# T22H22.25 – Glycoprotein membrane GPI-anchored in Arabidopsis thaliana [Q9ZVL0]

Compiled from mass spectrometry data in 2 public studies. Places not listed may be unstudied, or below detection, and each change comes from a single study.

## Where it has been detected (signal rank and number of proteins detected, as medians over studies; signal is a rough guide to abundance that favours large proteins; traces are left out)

seed: rank 26 of 7800 (1 study)

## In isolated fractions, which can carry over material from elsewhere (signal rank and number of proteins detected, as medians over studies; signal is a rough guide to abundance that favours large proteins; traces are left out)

seed, polysomes: rank 45 of 5300 (1 study)
seed, monosomes: rank 85 of 6300 (1 study)